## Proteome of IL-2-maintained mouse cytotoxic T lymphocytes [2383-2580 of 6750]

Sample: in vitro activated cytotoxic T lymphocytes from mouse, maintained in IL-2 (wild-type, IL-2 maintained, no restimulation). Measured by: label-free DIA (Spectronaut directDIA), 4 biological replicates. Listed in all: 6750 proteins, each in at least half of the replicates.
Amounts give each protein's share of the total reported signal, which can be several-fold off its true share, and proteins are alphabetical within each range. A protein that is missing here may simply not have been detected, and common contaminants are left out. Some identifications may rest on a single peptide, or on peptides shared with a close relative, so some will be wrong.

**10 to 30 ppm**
{"Gene name": "Aatf", "Accession": "Q9JKX4", "Protein name": "Protein AATF"}
{"Gene name": "Abcf3", "Accession": "Q8K268", "Protein name": "ATP-binding cassette sub-family F member 3"}
{"Gene name": "Abitram", "Accession": "Q80ZQ9", "Protein name": "Protein Abitram"}
{"Gene name": "Ablim1", "Accession": "Q8K4G5", "Protein name": "Actin-binding LIM protein 1"}
{"Gene name": "Acsf2", "Accession": "Q8VCW8", "Protein name": "Medium-chain acyl-CoA ligase ACSF2, mitochondrial"}
{"Gene name": "Actr5", "Accession": "Q80US4", "Protein name": "Actin-related protein 5"}
{"Gene name": "Afdn", "Accession": "Q9QZQ1", "Protein name": "Afadin"}
{"Gene name": "Agap2", "Accession": "Q3UHD9", "Protein name": "Arf-GAP with GTPase, ANK repeat and PH domain-containing protein 2"}
{"Gene name": "Agk", "Accession": "Q9ESW4", "Protein name": "Acylglycerol kinase, mitochondrial"}
{"Gene name": "Aldh7a1", "Accession": "Q9DBF1", "Protein name": "Alpha-aminoadipic semialdehyde dehydrogenase"}
{"Gene name": "Anapc2", "Accession": "Q8BZQ7", "Protein name": "Anaphase-promoting complex subunit 2"}
{"Gene name": "Anapc5", "Accession": "Q8BTZ4", "Protein name": "Anaphase-promoting complex subunit 5"}
{"Gene name": "Ankrd17", "Accession": "Q99NH0", "Protein name": "Ankyrin repeat domain-containing protein 17"}
{"Gene name": "Ap1s1", "Accession": "P61967", "Protein name": "AP-1 complex subunit sigma-1A"}
{"Gene name": "Apaf1", "Accession": "O88879", "Protein name": "Apoptotic protease-activating factor 1"}
{"Gene name": "Apool", "Accession": "Q78IK4", "Protein name": "MICOS complex subunit Mic27"}
{"Gene name": "Arfgef2", "Accession": "A2A5R2", "Protein name": "Brefeldin A-inhibited guanine nucleotide-exchange protein 2"}
{"Gene name": "Arhgap18", "Accession": "Q8K0Q5", "Protein name": "Rho GTPase-activating protein 18"}
{"Gene name": "Arl8b", "Accession": "Q9CQW2", "Protein name": "ADP-ribosylation factor-like protein 8B"}
{"Gene name": "Atg7", "Accession": "Q9D906", "Protein name": "Ubiquitin-like modifier-activating enzyme ATG7"}
{"Gene name": "Atox1", "Accession": "O08997", "Protein name": "Copper transport protein ATOX1"}
{"Gene name": "Atp6v1c1", "Accession": "Q9Z1G3", "Protein name": "V-type proton ATPase subunit C 1"}
{"Gene name": "Atp6v1g1", "Accession": "Q9CR51", "Protein name": "V-type proton ATPase subunit G 1"}
{"Gene name": "Babam1", "Accession": "Q3UI43", "Protein name": "BRISC and BRCA1-A complex member 1"}
{"Gene name": "Babam2", "Accession": "Q8K3W0", "Protein name": "BRISC and BRCA1-A complex member 2"}
{"Gene name": "Brox", "Accession": "Q8K2Q7", "Protein name": "BRO1 domain-containing protein BROX"}
{"Gene name": "Btf3l4", "Accession": "Q9CQH7", "Protein name": "Transcription factor BTF3 homolog 4"}
{"Gene name": "Cab39l", "Accession": "Q9DB16", "Protein name": "Calcium-binding protein 39-like"}
{"Gene name": "Casp6", "Accession": "O08738", "Protein name": "Caspase-6"}
{"Gene name": "Ccdc124", "Accession": "Q9D8X2", "Protein name": "Coiled-coil domain-containing protein 124"}
{"Gene name": "Ccnt1", "Accession": "Q9QWV9", "Protein name": "Cyclin-T1"}
{"Gene name": "Cdc16", "Accession": "Q8R349", "Protein name": "Cell division cycle protein 16 homolog"}
{"Gene name": "Cdc23", "Accession": "Q8BGZ4", "Protein name": "Cell division cycle protein 23 homolog"}
{"Gene name": "Celf1", "Accession": "P28659", "Protein name": "CUGBP Elav-like family member 1"}
{"Gene name": "Chaf1a", "Accession": "Q9QWF0", "Protein name": "Chromatin assembly factor 1 subunit A"}
{"Gene name": "Cit", "Accession": "P49025", "Protein name": "Citron Rho-interacting kinase"}
{"Gene name": "Clasp1", "Accession": "Q80TV8", "Protein name": "CLIP-associating protein 1"}
{"Gene name": "Clptm1", "Accession": "Q8VBZ3", "Protein name": "Putative lipid scramblase CLPTM1"}
{"Gene name": "Clpx", "Accession": "Q9JHS4", "Protein name": "ATP-dependent clpX-like chaperone, mitochondrial"}
{"Gene name": "Cnot2", "Accession": "Q8C5L3", "Protein name": "CCR4-NOT transcription complex subunit 2"}
{"Gene name": "Cnot3", "Accession": "Q8K0V4", "Protein name": "CCR4-NOT transcription complex subunit 3"}
{"Gene name": "Cog5", "Accession": "Q8C0L8", "Protein name": "Conserved oligomeric Golgi complex subunit 5"}
{"Gene name": "Comt", "Accession": "O88587", "Protein name": "Catechol O-methyltransferase"}
{"Gene name": "Cops7a", "Accession": "Q9CZ04", "Protein name": "COP9 signalosome complex subunit 7a"}
{"Gene name": "Cops8", "Accession": "Q8VBV7", "Protein name": "COP9 signalosome complex subunit 8"}
{"Gene name": "Ctc1", "Accession": "Q5SUQ9", "Protein name": "CST complex subunit CTC1"}
{"Gene name": "Ctdp1", "Accession": "Q7TSG2", "Protein name": "RNA polymerase II subunit A C-terminal domain phosphatase"}
{"Gene name": "Ctsc", "Accession": "P97821", "Protein name": "Dipeptidyl peptidase 1"}
{"Gene name": "Dck", "Accession": "P43346", "Protein name": "Deoxycytidine kinase"}
{"Gene name": "Dcp1a", "Accession": "Q91YD3", "Protein name": "mRNA-decapping enzyme 1A"}
{"Gene name": "Dido1", "Accession": "Q8C9B9", "Protein name": "Death-inducer obliterator 1"}
{"Gene name": "Dis3l2", "Accession": "Q8CI75", "Protein name": "DIS3-like exonuclease 2"}
{"Gene name": "Dnaaf5", "Accession": "B9EJR8", "Protein name": "Dynein axonemal assembly factor 5"}
{"Gene name": "Dnajc11", "Accession": "Q5U458", "Protein name": "DnaJ homolog subfamily C member 11"}
{"Gene name": "Dnph1", "Accession": "Q80VJ3", "Protein name": "5-hydroxymethyl-dUMP N-hydrolase"}
{"Gene name": "Dstn", "Accession": "Q9R0P5", "Protein name": "Destrin"}
{"Gene name": "Ech1", "Accession": "O35459", "Protein name": "Delta(3,5)-Delta(2,4)-dienoyl-CoA isomerase, mitochondrial"}
{"Gene name": "Endod1", "Accession": "Q8C522", "Protein name": "Endonuclease domain-containing 1 protein"}
{"Gene name": "Eny2", "Accession": "Q9JIX0", "Protein name": "Transcription and mRNA export factor ENY2"}
{"Gene name": "Ergic1", "Accession": "Q9DC16", "Protein name": "Endoplasmic reticulum-Golgi intermediate compartment protein 1"}
{"Gene name": "Ermp1", "Accession": "Q3UVK0", "Protein name": "Endoplasmic reticulum metallopeptidase 1"}
{"Gene name": "Etfdh", "Accession": "Q921G7", "Protein name": "Electron transfer flavoprotein-ubiquinone oxidoreductase, mitochondrial"}
{"Gene name": "Ethe1", "Accession": "Q9DCM0", "Protein name": "Persulfide dioxygenase ETHE1, mitochondrial"}
{"Gene name": "Exosc5", "Accession": "Q9CRA8", "Protein name": "Exosome complex component RRP46"}
{"Gene name": "Fryl", "Accession": "F8VQ05", "Protein name": "FRY like transcription coactivator"}
{"Gene name": "Fyn", "Accession": "P39688", "Protein name": "Tyrosine-protein kinase Fyn"}
{"Gene name": "Gabarapl2", "Accession": "P60521", "Protein name": "Gamma-aminobutyric acid receptor-associated protein-like 2"}
{"Gene name": "Galns", "Accession": "Q571E4", "Protein name": "N-acetylgalactosamine-6-sulfatase"}
{"Gene name": "Get4", "Accession": "Q9D1H7", "Protein name": "Golgi to ER traffic protein 4 homolog"}
{"Gene name": "Gigyf2", "Accession": "Q6Y7W8", "Protein name": "GRB10-interacting GYF protein 2"}
{"Gene name": "Gimap5", "Accession": "Q8BWF2", "Protein name": "GTPase IMAP family member 5"}
{"Gene name": "Glmn", "Accession": "Q8BZM1", "Protein name": "Glomulin"}
{"Gene name": "Golga5", "Accession": "Q9QYE6", "Protein name": "Golgin subfamily A member 5"}
{"Gene name": "Hbs1l", "Accession": "Q69ZS7", "Protein name": "HBS1-like protein"}
{"Gene name": "Hccs", "Accession": "P53702", "Protein name": "Holocytochrome c-type synthase"}
{"Gene name": "Herc4", "Accession": "Q6PAV2", "Protein name": "Probable E3 ubiquitin-protein ligase HERC4"}
{"Gene name": "Hpcal1", "Accession": "P62748", "Protein name": "Hippocalcin-like protein 1"}
{"Gene name": "Htatsf1", "Accession": "Q8BGC0", "Protein name": "17S U2 SnRNP complex component HTATSF1"}
{"Gene name": "Htt", "Accession": "P42859", "Protein name": "Huntingtin"}
{"Gene name": "Ilkap", "Accession": "Q8R0F6", "Protein name": "Integrin-linked kinase-associated serine/threonine phosphatase 2C"}
{"Gene name": "Inpp5f", "Accession": "Q8CDA1", "Protein name": "Phosphatidylinositide phosphatase SAC2"}
{"Gene name": "Ints10", "Accession": "Q8K2A7", "Protein name": "Integrator complex subunit 10"}
{"Gene name": "Ipo8", "Accession": "Q7TMY7", "Protein name": "Importin-8"}
{"Gene name": "Itgav", "Accession": "P43406", "Protein name": "Integrin alpha-V"}
{"Gene name": "Iws1", "Accession": "Q8C1D8", "Protein name": "Protein IWS1 homolog"}
{"Gene name": "Keap1", "Accession": "Q9Z2X8", "Protein name": "Kelch-like ECH-associated protein 1"}
{"Gene name": "Lactb2", "Accession": "Q99KR3", "Protein name": "Endoribonuclease LACTB2"}
{"Gene name": "Lamp2", "Accession": "P17047", "Protein name": "Lysosome-associated membrane glycoprotein 2"}
{"Gene name": "Lancl1", "Accession": "O89112", "Protein name": "Glutathione S-transferase LANCL1"}
{"Gene name": "Lgals9", "Accession": "O08573", "Protein name": "Galectin-9"}
{"Gene name": "Lime1", "Accession": "Q9EQR5", "Protein name": "Lck-interacting transmembrane adapter 1"}
{"Gene name": "Lims1", "Accession": "Q99JW4", "Protein name": "LIM and senescent cell antigen-like-containing domain protein 1"}
{"Gene name": "Manba", "Accession": "Q8K2I4", "Protein name": "Beta-mannosidase"}
{"Gene name": "Mapk14", "Accession": "P47811", "Protein name": "Mitogen-activated protein kinase 14"}
{"Gene name": "Mapkapk3", "Accession": "Q3UMW7", "Protein name": "MAP kinase-activated protein kinase 3"}
{"Gene name": "Mdp1", "Accession": "Q9D967", "Protein name": "Magnesium-dependent phosphatase 1"}
{"Gene name": "Mix23", "Accession": "Q8R3Q6", "Protein name": "Protein MIX23"}
{"Gene name": "Mlkl", "Accession": "Q9D2Y4", "Protein name": "Mixed lineage kinase domain-like protein"}
{"Gene name": "Mndal", "Accession": "D0QMC3", "Protein name": "Myeloid cell nuclear differentiation antigen-like protein"}
{"Gene name": "Morf4l2", "Accession": "Q9R0Q4", "Protein name": "Mortality factor 4-like protein 2"}
{"Gene name": "Mphosph10", "Accession": "Q810V0", "Protein name": "U3 small nucleolar ribonucleoprotein protein MPP10"}
{"Gene name": "Mrps27", "Accession": "Q8BK72", "Protein name": "Small ribosomal subunit protein mS27"}
{"Gene name": "Mrps9", "Accession": "Q9D7N3", "Protein name": "Small ribosomal subunit protein uS9m"}
{"Gene name": "Mt1", "Accession": "P02802", "Protein name": "Metallothionein-1"}
{"Gene name": "Mtarc2", "Accession": "Q922Q1", "Protein name": "Mitochondrial amidoxime reducing component 2"}
{"Gene name": "Mtpap", "Accession": "Q9D0D3", "Protein name": "Poly(A) RNA polymerase, mitochondrial"}
{"Gene name": "Mycbp", "Accession": "Q9EQS3", "Protein name": "c-Myc-binding protein"}
{"Gene name": "Myl12a", "Accession": "Q6ZWQ9", "Protein name": "Myosin, light chain 12A, regulatory, non-sarcomeric"}
{"Gene name": "Nbas", "Accession": "E9Q411", "Protein name": "Neuroblastoma amplified sequence"}
{"Gene name": "Ncdn", "Accession": "Q9Z0E0", "Protein name": "Neurochondrin"}
{"Gene name": "Nceh1", "Accession": "Q8BLF1", "Protein name": "Neutral cholesterol ester hydrolase 1"}
{"Gene name": "Ncoa5", "Accession": "Q91W39", "Protein name": "Nuclear receptor coactivator 5"}
{"Gene name": "Ndc1", "Accession": "Q8VCB1", "Protein name": "Nucleoporin NDC1"}
{"Gene name": "Ndufb10", "Accession": "Q9DCS9", "Protein name": "NADH dehydrogenase [ubiquinone] 1 beta subcomplex subunit 10"}
{"Gene name": "Ndufv2", "Accession": "Q9D6J6", "Protein name": "NADH dehydrogenase [ubiquinone] flavoprotein 2, mitochondrial"}
{"Gene name": "Necap2", "Accession": "Q9D1J1", "Protein name": "Adaptin ear-binding coat-associated protein 2"}
{"Gene name": "Nedd1", "Accession": "P33215", "Protein name": "Protein NEDD1"}
{"Gene name": "Nek9", "Accession": "Q8K1R7", "Protein name": "Serine/threonine-protein kinase Nek9"}
{"Gene name": "Nelfa", "Accession": "Q8BG30", "Protein name": "Negative elongation factor A"}
{"Gene name": "Nelfcd", "Accession": "Q922L6", "Protein name": "Negative elongation factor D"}
{"Gene name": "Nhlrc2", "Accession": "Q8BZW8", "Protein name": "NHL repeat-containing protein 2"}
{"Gene name": "Nle1", "Accession": "Q8VEJ4", "Protein name": "Notchless protein homolog 1"}
{"Gene name": "Nln", "Accession": "Q91YP2", "Protein name": "Neurolysin, mitochondrial"}
{"Gene name": "Nmd3", "Accession": "Q99L48", "Protein name": "60S ribosomal export protein NMD3"}
{"Gene name": "Nmral1", "Accession": "Q8K2T1", "Protein name": "NmrA-like family domain-containing protein 1"}
{"Gene name": "Nob1", "Accession": "Q8BW10", "Protein name": "RNA-binding protein NOB1"}
{"Gene name": "Noc3l", "Accession": "Q8VI84", "Protein name": "Nucleolar complex protein 3 homolog"}
{"Gene name": "Nop10", "Accession": "Q9CQS2", "Protein name": "H/ACA ribonucleoprotein complex subunit 3"}
{"Gene name": "Nosip", "Accession": "Q9D6T0", "Protein name": "Nitric oxide synthase-interacting protein"}
{"Gene name": "Npc1", "Accession": "O35604", "Protein name": "NPC intracellular cholesterol transporter 1"}
{"Gene name": "Nsd3", "Accession": "Q6P2L6", "Protein name": "Histone-lysine N-methyltransferase NSD3"}
{"Gene name": "Ntpcr", "Accession": "Q9CQA9", "Protein name": "Cancer-related nucleoside-triphosphatase homolog"}
{"Gene name": "Nudcd3", "Accession": "Q8R1N4", "Protein name": "NudC domain-containing protein 3"}
{"Gene name": "Ociad1", "Accession": "Q9CRD0", "Protein name": "OCIA domain-containing protein 1"}
{"Gene name": "Osgep", "Accession": "Q8BWU5", "Protein name": "tRNA N6-adenosine threonylcarbamoyltransferase"}
{"Gene name": "P01851", "Accession": "P01851", "Protein name": "T-cell receptor beta-2 chain C region"}
{"Gene name": "Pcca", "Accession": "Q91ZA3", "Protein name": "Propionyl-CoA carboxylase alpha chain, mitochondrial"}
{"Gene name": "Pdlim2", "Accession": "Q8R1G6", "Protein name": "PDZ and LIM domain protein 2"}
{"Gene name": "Pepd", "Accession": "Q11136", "Protein name": "Xaa-Pro dipeptidase"}
{"Gene name": "Pex5", "Accession": "O09012", "Protein name": "Peroxisomal targeting signal 1 receptor"}
{"Gene name": "Pik3r4", "Accession": "Q8VD65", "Protein name": "Phosphoinositide 3-kinase regulatory subunit 4"}
{"Gene name": "Pip4k2a", "Accession": "O70172", "Protein name": "Phosphatidylinositol 5-phosphate 4-kinase type-2 alpha"}
{"Gene name": "Plod2", "Accession": "Q9R0B9", "Protein name": "Procollagen-lysine,2-oxoglutarate 5-dioxygenase 2"}
{"Gene name": "Plp2", "Accession": "Q9R1Q7", "Protein name": "Proteolipid protein 2"}
{"Gene name": "Pmf1", "Accession": "Q9CPV5", "Protein name": "Polyamine-modulated factor 1"}
{"Gene name": "Pmpcb", "Accession": "Q9CXT8", "Protein name": "Mitochondrial-processing peptidase subunit beta"}
{"Gene name": "Ppif", "Accession": "Q99KR7", "Protein name": "Peptidyl-prolyl cis-trans isomerase F, mitochondrial"}
{"Gene name": "Prim1", "Accession": "P20664", "Protein name": "DNA primase small subunit"}
{"Gene name": "Prmt3", "Accession": "Q922H1", "Protein name": "Protein arginine N-methyltransferase 3"}
{"Gene name": "Prp4k", "Accession": "Q61136", "Protein name": "Serine/threonine-protein kinase PRP4 homolog"}
{"Gene name": "Ptpn11", "Accession": "P35235", "Protein name": "Tyrosine-protein phosphatase non-receptor type 11"}
{"Gene name": "Ptpn18", "Accession": "Q61152", "Protein name": "Tyrosine-protein phosphatase non-receptor type 18"}
{"Gene name": "Pum1", "Accession": "Q80U78", "Protein name": "Pumilio homolog 1"}
{"Gene name": "Pwp1", "Accession": "Q99LL5", "Protein name": "Periodic tryptophan protein 1 homolog"}
{"Gene name": "Pycr1", "Accession": "Q922W5", "Protein name": "Pyrroline-5-carboxylate reductase 1, mitochondrial"}
{"Gene name": "Rad51ap1", "Accession": "Q8C551", "Protein name": "RAD51-associated protein 1"}
{"Gene name": "Rassf2", "Accession": "Q8BMS9", "Protein name": "Ras association domain-containing protein 2"}
{"Gene name": "Rbm19", "Accession": "Q8R3C6", "Protein name": "Probable RNA-binding protein 19"}
{"Gene name": "Rbx1", "Accession": "P62878", "Protein name": "E3 ubiquitin-protein ligase RBX1"}
{"Gene name": "Rexo4", "Accession": "Q6PAQ4", "Protein name": "RNA exonuclease 4"}
{"Gene name": "Rigi", "Accession": "Q6Q899", "Protein name": "Antiviral innate immune response receptor RIG-I"}
{"Gene name": "Rnf114", "Accession": "Q9ET26", "Protein name": "E3 ubiquitin-protein ligase RNF114"}
{"Gene name": "Rnf20", "Accession": "Q5DTM8", "Protein name": "E3 ubiquitin-protein ligase BRE1A"}
{"Gene name": "Rpp30", "Accession": "O88796", "Protein name": "Ribonuclease P protein subunit p30"}
{"Gene name": "Samd9l", "Accession": "Q69Z37", "Protein name": "Sterile alpha motif domain-containing protein 9-like"}
{"Gene name": "Sbf1", "Accession": "Q6ZPE2", "Protein name": "Myotubularin-related protein 5"}
{"Gene name": "Scaf4", "Accession": "Q7TSH6", "Protein name": "SR-related and CTD-associated factor 4"}
{"Gene name": "Scin", "Accession": "Q60604", "Protein name": "Scinderin"}
{"Gene name": "Scyl2", "Accession": "Q8CFE4", "Protein name": "SCY1-like protein 2"}
{"Gene name": "Sec11c", "Accession": "Q9D8V7", "Protein name": "Signal peptidase complex catalytic subunit SEC11C"}
{"Gene name": "Senp3", "Accession": "Q9EP97", "Protein name": "Sentrin-specific protease 3"}
{"Gene name": "Setd3", "Accession": "Q91WC0", "Protein name": "Actin-histidine N-methyltransferase"}
{"Gene name": "Smad2", "Accession": "Q62432", "Protein name": "Mothers against decapentaplegic homolog 2"}
{"Gene name": "Spc25", "Accession": "Q3UA16", "Protein name": "Kinetochore protein Spc25"}
{"Gene name": "Stat2", "Accession": "Q9WVL2", "Protein name": "Signal transducer and activator of transcription 2"}
{"Gene name": "Tfam", "Accession": "P40630", "Protein name": "Transcription factor A, mitochondrial"}
{"Gene name": "Tkfc", "Accession": "Q8VC30", "Protein name": "Triokinase/FMN cyclase"}
{"Gene name": "Tmco1", "Accession": "Q921L3", "Protein name": "Calcium load-activated calcium channel"}
{"Gene name": "Tmed4", "Accession": "Q8R1V4", "Protein name": "Transmembrane emp24 domain-containing protein 4"}
{"Gene name": "Toe1", "Accession": "Q9D2E2", "Protein name": "Target of EGR1 protein 1"}
{"Gene name": "Trappc4", "Accession": "Q9ES56", "Protein name": "Trafficking protein particle complex subunit 4"}
{"Gene name": "Tubgcp3", "Accession": "P58854", "Protein name": "Gamma-tubulin complex component 3"}
{"Gene name": "Uap1l1", "Accession": "Q3TW96", "Protein name": "UDP-N-acetylhexosamine pyrophosphorylase-like protein 1"}
{"Gene name": "Ubl5", "Accession": "Q9EPV8", "Protein name": "Ubiquitin-like protein 5"}
{"Gene name": "Ufc1", "Accession": "Q9CR09", "Protein name": "Ubiquitin-fold modifier-conjugating enzyme 1"}
{"Gene name": "Uqcrb", "Accession": "Q9D855", "Protein name": "Cytochrome b-c1 complex subunit 7"}
{"Gene name": "Uqcrh", "Accession": "P99028", "Protein name": "Cytochrome b-c1 complex subunit 6, mitochondrial"}
{"Gene name": "Urod", "Accession": "P70697", "Protein name": "Uroporphyrinogen decarboxylase"}
{"Gene name": "Usp9y", "Accession": "F8VPU6", "Protein name": "Ubiquitin carboxyl-terminal hydrolase 9Y"}
{"Gene name": "Vps13a", "Accession": "Q5H8C4", "Protein name": "Intermembrane lipid transfer protein VPS13A"}
{"Gene name": "Vwa5a", "Accession": "Q99KC8", "Protein name": "von Willebrand factor A domain-containing protein 5A"}
{"Gene name": "Wdr26", "Accession": "Q8C6G8", "Protein name": "WD repeat-containing protein 26"}
{"Gene name": "Wdr55", "Accession": "Q9CX97", "Protein name": "WD repeat-containing protein 55"}
{"Gene name": "Ylpm1", "Accession": "Q9R0I7", "Protein name": "YLP motif-containing protein 1"}
{"Gene name": "Yy1", "Accession": "Q00899", "Protein name": "Transcriptional repressor protein YY1"}
{"Gene name": "Zc3h14", "Accession": "Q8BJ05", "Protein name": "Zinc finger CCCH domain-containing protein 14"}
{"Gene name": "Znf622", "Accession": "Q91VY9", "Protein name": "Cytoplasmic 60S subunit biogenesis factor ZNF622"}
{"Gene name": "Zranb2", "Accession": "Q9R020", "Protein name": "Zinc finger Ran-binding domain-containing protein 2"}